## RPS15 (Small ribosomal subunit protein uS19) in Saccharomyces cerevisiae

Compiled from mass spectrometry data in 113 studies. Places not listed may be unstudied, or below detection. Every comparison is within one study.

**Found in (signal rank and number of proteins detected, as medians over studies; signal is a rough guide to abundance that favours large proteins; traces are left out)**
* cultured cells — rank 110 of 2800 (95 studies, middle half 62 to 190)
* meiotic cells — rank 230 of 2600 (1 study)
* colonies — rank 260 of 2500 (1 study)
* yeast bread (Triticum aestivum with Saccharomyces cerevisiae) — rank 280 of 1400 (1 study)

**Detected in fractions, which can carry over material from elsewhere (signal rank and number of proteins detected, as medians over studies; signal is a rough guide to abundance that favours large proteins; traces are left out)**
* cultured cells, 24,000 g pellet — rank 59 of 3400 (1 study)
* cultured cells, 6,000 g pellet — rank 67 of 4000 (1 study)
* cultured cells, 12,000 g pellet — rank 65 of 3600 (1 study)
* cultured cells, 78,000 g pellet — rank 58 of 2800 (1 study)
* cultured cells, ribosomes — rank 57 of 1900 (1 study)
* cultured cells, 1,000 g pellet — rank 83 of 3900 (1 study)
* cultured cells, cytosol — rank 70 of 2600 (1 study)
* cultured cells, polysome fraction F2 (disomes) — rank 43 of 920 (1 study)
* cultured cells, 3,000 g pellet — rank 90 of 3900 (1 study)
* cultured cells, polysome fraction F4 — rank 43 of 810 (1 study)
* cultured cells, monosome fraction F1 — rank 49 of 1000 (1 study)
* cultured cells, polysome fraction F3 — rank 45 of 840 (1 study)
* cultured cells, crude membranes — rank 100 of 3500 (1 study)
* cultured cells, heavy polysome fraction F5 — rank 47 of 680 (1 study)
* cultured cells, size-exclusion fraction 6 (high molecular weight) — rank 44 of 580 (1 study)
* cultured cells, size-exclusion fraction 5 (high molecular weight) — rank 57 of 610 (1 study)
* cultured cells, soluble fraction — rank 110 of 2200 (4 studies, 21 to 170)
* cultured cells, mitochondria — rank 130 of 3000 (3 studies, 130 to 140)
* cultured cells, insoluble fraction — rank 160 of 3000 (2 studies, 130 to 190)
* cultured cells, pellet fraction (high molecular weight complexes) — rank 120 of 830 (1 study)
* cultured cells, carbonate-washed membranes — rank 220 of 2900 (1 study)
* cultured cells, nucleus — rank 240 of 3400 (2 studies, 160 to 330)
* cultured cells, chromatin — rank 370 of 4300 (2 studies, 110 to 630)
* cultured cells, vacuoles — rank 340 of 2000 (3 studies, 340 to 470)
* cultured cells, ER membranes, Rtn1 immunoisolation — rank 360 of 2300 (1 study)
* cultured cells, ER membranes, Elo3 immunoisolation — rank 420 of 2100 (1 study)

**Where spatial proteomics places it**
* ribosome — yeast cells

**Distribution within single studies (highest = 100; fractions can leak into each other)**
* fractions of cultured cells: crude membranes 100, carbonate-washed membranes 68, whole 63, ER membranes, Rtn1 immunoisolation 26
* fractions of cultured cells: 100 kDa filter retentate 100, 50 kDa filter retentate 1, 30 kDa filter retentate 1
* fractions of cultured cells: 78,000 g pellet 100, 24,000 g pellet 40, cytosol 36, 1,000 g pellet 24, down to 6,000 g pellet 17

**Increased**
* chromatin fraction of alpha-factor G1-arrested Saccharomyces cerevisiae cells; Zeocin vs untreated, in wild-type cells: 1.4× (n=3)
* sucrose gradient fractions of formaldehyde-crosslinked cytoplasmic extracts from Saccharomyces cerevisiae BY4741 cells; 0.45 mM H2O2 (15 min) vs untreated, monosome fraction: 6.2× (n=4)
* sucrose gradient fractions of formaldehyde-crosslinked cytoplasmic extracts from Saccharomyces cerevisiae BY4741 cells; 10 mM 3-AT (15 min) vs untreated, monosome fraction: 8.3× (n=4)
* Saccharomyces cerevisiae cells; 2 h recovery vs YPE growth, wild type: 1.6× (n=3)
* Saccharomyces cerevisiae W303-derived yeast cells; atg13 deletion vs wild type, both under nitrogen starvation: 1.6× (n=3)

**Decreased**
* Saccharomyces cerevisiae P1 strain colonies grown 4 days on GMA medium; whi2 deletion vs wild type: 1.5× (n=3)
* Saccharomyces cerevisiae P1 strain colonies grown 4 days on GMA medium; psr1 psr2 double deletion vs wild type: 1.7× (n=3)
* wild-type Saccharomyces cerevisiae cells grown in SCD medium; tunicamycin (4 h) vs untreated: 2.3× (n=4)
* wild-type Saccharomyces cerevisiae cells grown in SCD medium; tunicamycin (4 h) vs untreated, in rpn4 deletion cells: 1.5× (n=4)
* soluble fraction of Saccharomyces cerevisiae cultures; 42 °C for 30 min then recovery at 25 °C vs 25 °C: 1.6× (n=3)
* Saccharomyces cerevisiae cells; Hsf1 depletion with Msn2/Msn4 deletion vs wild type, at 37 °C for 60 min: 2.3× (n=3)
* whole-cell homogenate of Saccharomyces cerevisiae (strain SSY122) cells grown in SCD medium; 8 mM DTT (2 h) vs untreated: 2.1× (n=3)
* whole-cell homogenate of Saccharomyces cerevisiae (strain SSY122) cells grown in SCD medium; 2 ug/ml tunicamycin (3 h) vs untreated: 1.7× (n=3)

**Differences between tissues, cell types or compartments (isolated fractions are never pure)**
* high-speed sedimentation fractions of cross-linked lysate of Saccharomyces cerevisiae cells expressing Myc-tagged Tpk3; pellet vs supernatant fraction, unstressed: 5.6× lower (n=3)